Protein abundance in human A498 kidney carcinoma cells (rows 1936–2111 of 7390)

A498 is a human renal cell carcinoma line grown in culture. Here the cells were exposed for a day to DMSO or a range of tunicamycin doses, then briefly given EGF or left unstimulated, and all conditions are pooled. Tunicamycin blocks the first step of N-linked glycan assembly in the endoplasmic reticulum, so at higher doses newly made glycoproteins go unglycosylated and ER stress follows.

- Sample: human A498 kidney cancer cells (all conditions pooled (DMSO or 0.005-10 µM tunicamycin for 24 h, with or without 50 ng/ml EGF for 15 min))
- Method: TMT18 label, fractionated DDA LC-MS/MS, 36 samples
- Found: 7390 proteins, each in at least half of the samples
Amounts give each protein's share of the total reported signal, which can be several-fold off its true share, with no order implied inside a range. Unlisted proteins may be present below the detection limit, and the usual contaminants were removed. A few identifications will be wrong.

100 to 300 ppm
Alanine--tRNA ligase, mitochondrial (AARS2); Alkyldihydroxyacetonephosphate synthase, peroxisomal (AGPS); Protein ELYS (AHCTF1); Delta-1-pyrroline-5-carboxylate dehydrogenase, mitochondrial (ALDH4A1); Alpha-1,3/1,6-mannosyltransferase ALG2 (ALG2); Anaphase-promoting complex subunit 1 (ANAPC1); Serine/threonine-protein phosphatase 6 regulatory ankyrin repeat subunit B (ANKRD44); Actin-related protein 2/3 complex subunit 5-like protein (ARPC5L); Set1/Ash2 histone methyltransferase complex subunit ASH2 (ASH2L); ATP synthase peripheral stalk subunit F6, mitochondrial (ATP5PF); Ataxin-2 (ATXN2); Late secretory pathway protein AVL9 homolog (AVL9); Breast cancer anti-estrogen resistance protein 1 (BCAR1); Branched-chain-amino-acid aminotransferase, mitochondrial (BCAT2); Bcl-2-like protein 13 (BCL2L13); Golgi-resident adenosine 3',5'-bisphosphate 3'-phosphatase (BPNT2); BRO1 domain-containing protein BROX (BROX); Calmodulin-regulated spectrin-associated protein 2 (CAMSAP2); Caspase recruitment domain-containing protein 10 (CARD10).
Parafibromin (CDC73); CUB domain-containing protein 1 (CDCP1); Cyclin-dependent kinase 12 (CDK12); Cyclin-dependent kinase 18 (CDK18); Cyclin-dependent kinase 5 (CDK5); CDGSH iron-sulfur domain-containing protein 1 (CISD1); Clathrin light chain B (CLTB); COP9 signalosome complex subunit 6 (COPS6); Coatomer subunit zeta-1 (COPZ1); Cytochrome c oxidase subunit 5B, mitochondrial (COX5B); Carnitine O-palmitoyltransferase 1, liver isoform (CPT1A); Crk-like protein (CRKL); Casein kinase II subunit alpha (CSNK2A1/CSNK2A3); Cleavage stimulation factor subunit 2 (CSTF2); Beta-catenin-like protein 1 (CTNNBL1); Cullin-5 (CUL5); Small ribosomal subunit protein mS29 (DAP3); m7GpppX diphosphatase (DCPS); Dynactin subunit 4 (DCTN4).
Probable ATP-dependent RNA helicase DDX41 (DDX41); Dihydrofolate reductase (DHFR); ATP-dependent DNA/RNA helicase DHX36 (DHX36); Probable ATP-dependent RNA helicase DHX37 (DHX37); DnaJ homolog subfamily B member 4 (DNAJB4); DnaJ homolog subfamily C member 11 (DNAJC11); Deoxynucleotidyltransferase terminal-interacting protein 2 (DNTTIP2); eIF-2-alpha kinase GCN2 (EIF2AK4); Eukaryotic translation initiation factor 3 subunit K (EIF3K); Eukaryotic translation initiation factor 6 (EIF6); Elongator complex protein 2 (ELP2); Epsin-1 (EPN1); Endoplasmic reticulum-Golgi intermediate compartment protein 1 (ERGIC1); Junctional adhesion molecule A (F11R); Protein FAM91A1 (FAM91A1); FERM, ARHGEF and pleckstrin domain-containing protein 1 (FARP1); Flotillin-2 (FLOT2); FYVE and coiled-coil domain-containing protein 1 (FYCO1); UDP-glucose 4-epimerase (GALE).
Guanylate-binding protein 2 (GBP2); Guanine nucleotide-binding protein G(I)/G(S)/G(T) subunit beta-1 (GNB1); Guanine nucleotide-binding protein G(I)/G(S)/G(O) subunit gamma-12 (GNG12); Guanine nucleotide-binding protein-like 3 (GNL3); Glucosamine-6-phosphate deaminase 1 (GNPDA1); COP9 signalosome complex subunit 1 (GPS1); Glutamate-rich WD repeat-containing protein 1 (GRWD1); Glycogen [starch] synthase, muscle (GYS1); Very-long-chain (3R)-3-hydroxyacyl-CoA dehydratase 3 (HACD3); Heme-binding protein 2 (HEBP2); 3-hydroxyisobutyrate dehydrogenase, mitochondrial (HIBADH); Homer protein homolog 3 (HOMER3); Heat shock 70 kDa protein 14 (HSPA14); Heat shock-related 70 kDa protein 2 (HSPA2); Isocitrate dehydrogenase [NAD] subunit beta, mitochondrial (IDH3B); Inter-alpha-trypsin inhibitor heavy chain H5 (ITIH5); Lysine-specific demethylase 3B (KDM3B); Importin subunit alpha-5 (KPNA1); Importin subunit alpha-4 (KPNA3).
Importin subunit alpha-7 (KPNA6); Ribosomal biogenesis protein LAS1L (LAS1L); DNA ligase 3 (LIG3); Lysophosphatidylcholine acyltransferase 1 (LPCAT1); E3 ubiquitin-protein ligase LRSAM1 (LRSAM1); E3 ubiquitin-protein ligase listerin (LTN1); Tyrosine-protein kinase Lyn (LYN); Protein mago nashi homolog 2 (MAGOHB); Lysosomal alpha-mannosidase (MAN2B1); Alpha-mannosidase 2C1 (MAN2C1); Dual specificity mitogen-activated protein kinase kinase 1 (MAP2K1); Methylcrotonoyl-CoA carboxylase beta chain, mitochondrial (MCCC2); NAD-dependent malic enzyme, mitochondrial (ME2); Mitochondrial genome maintenance exonuclease 1 (MGME1); Matrix metalloproteinase-14 (MMP14); Mannosyl-oligosaccharide glucosidase (MOGS); Large ribosomal subunit protein bL12m (MRPL12); Large ribosomal subunit protein uL15m (MRPL15); Small ribosomal subunit protein uS7m (MRPS7).
Metallothionein-2 (MT2A/MT1G); Metaxin-1 (MTX1); Diphosphomevalonate decarboxylase (MVD); Matrix-remodeling-associated protein 7 (MXRA7); Unconventional myosin-Va (MYO5A); N-alpha-acetyltransferase 50 (NAA50); Gamma-soluble NSF attachment protein (NAPG); Nuclear cap-binding protein subunit 1 (NCBP1); Cytochrome c oxidase subunit NDUFA4 (NDUFA4); Acyl carrier protein, mitochondrial (NDUFAB1); NADH dehydrogenase [ubiquinone] 1 alpha subcomplex assembly factor 2 (NDUFAF2); NADH dehydrogenase [ubiquinone] iron-sulfur protein 2, mitochondrial (NDUFS2); NHL repeat-containing protein 2 (NHLRC2); Nuclear receptor-binding protein (NRBP1); Cytosolic purine 5'-nucleotidase (NT5C2); Nuclear pore complex protein Nup85 (NUP85); Nuclear valosin-containing protein-like (NVL); Oxysterol-binding protein-related protein 9 (OSBPL9); Polyadenylate-binding protein-interacting protein 1 (PAIP1).
Alpha-parvin (PARVA); PCI domain-containing protein 2 (PCID2); Ethanolamine-phosphate cytidylyltransferase (PCYT2); Programmed cell death protein 4 (PDCD4); Xaa-Pro dipeptidase (PEPD); Peroxisomal biogenesis factor 19 (PEX19); Phosphatidylinositol 5-phosphate 4-kinase type-2 beta (PIP4K2B); DNA polymerase delta catalytic subunit (POLD1); Serine/threonine-protein phosphatase 2A catalytic subunit alpha isoform (PPP2CA); Serine/threonine-protein phosphatase 2A 56 kDa regulatory subunit delta isoform (PPP2R5D); Serine/threonine-protein phosphatase 6 catalytic subunit (PPP6C); Lysosomal Pro-X carboxypeptidase (PRCP); 5'-AMP-activated protein kinase catalytic subunit alpha-1 (PRKAA1); cAMP-dependent protein kinase catalytic subunit alpha (PRKACA); Protein prune homolog 2 (PRUNE2); 26S proteasome non-ATPase regulatory subunit 10 (PSMD10); Paraspeckle component 1 (PSPC1); Parathymosin (PTMS); Periodic tryptophan protein 2 homolog (PWP2).
Ras-related protein Rab-8A (RAB8A); Retinoic acid-induced protein 1 (RAI1); RanBP-type and C3HC4-type zinc finger-containing protein 1 (RBCK1); RNA-binding protein 10 (RBM10); RNA-binding protein 15 (RBM15); RNA-binding protein 28 (RBM28); Replication factor C subunit 5 (RFC5); Rapamycin-insensitive companion of mTOR (RICTOR); Small ribosomal subunit protein uS12 (RPS23); Ribosomal RNA-processing protein 8 (RRP8); N-terminal kinase-like protein (SCYL1); Sphingosine-1-phosphate lyase 1 (SGPL1); Small glutamine-rich tetratricopeptide repeat-containing protein alpha (SGTA); Endophilin-B1 (SH3GLB1); Paired amphipathic helix protein Sin3a (SIN3A); Spermidine synthase (SRM); Serine/arginine-rich splicing factor 10 (SRSF10); Cohesin subunit SA-1 (STAG1); Syntaxin-4 (STX4).
Small ubiquitin-related modifier 2 (SUMO2/SUMO3); Nesprin-2 (SYNE2); Ribosome quality control complex subunit TCF25 (TCF25); Testis-expressed protein 10 (TEX10); Transmembrane emp24 domain-containing protein 9 (TMED9); Transmembrane protein 263 (TMEM263); Protein disulfide-isomerase TMX3 (TMX3); TNF receptor-associated factor 2 (TRAF2); Translocating chain-associated membrane protein 1 (TRAM1); E3 ubiquitin-protein ligase TRIM4 (TRIM4); tRNA (guanine(26)-N(2))-dimethyltransferase (TRMT1); Ubiquitin-conjugating enzyme E2 H (UBE2H); Ubiquitin-protein ligase E3A (UBE3A); Ubiquitin carboxyl-terminal hydrolase isozyme L3 (UCHL3); Ubiquitin carboxyl-terminal hydrolase 15 (USP15); Protein VAC14 homolog (VAC14); Vacuolar protein sorting-associated protein 53 homolog (VPS53); WASH complex subunit 2C (WASHC2C); WD repeat-containing protein 5 (WDR5).
Bifunctional 3'-5' exonuclease/ATP-dependent helicase WRN (WRN); Pre-mRNA-splicing factor SYF1 (XAB2); Tyrosine--tRNA ligase, mitochondrial (YARS2); Zinc finger CCCH domain-containing protein 14 (ZC3H14); Zinc finger C3HC-type protein 1 (ZC3HC1).